Trypanosoma cruzi TCDM_08056 Transaldolase

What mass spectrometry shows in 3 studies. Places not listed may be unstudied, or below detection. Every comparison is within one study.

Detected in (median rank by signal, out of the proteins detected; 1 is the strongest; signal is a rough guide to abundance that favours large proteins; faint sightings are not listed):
- cultured cells (Trypanosoma cruzi with Rattus norvegicus): #110 of 3100 (1 study)
- cultured cells: #110 of 3200 (3 studies, 100 to 220)
- cultured cells: #810 of 1900 (1 study)

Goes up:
- Trypanosoma cruzi Sylvio X10 metacyclic trypomastigotes purified from culture vs Trypanosoma cruzi Sylvio X10 epimastigotes from axenic culture; metacyclic trypomastigotes vs epimastigotes: 2× (n=4)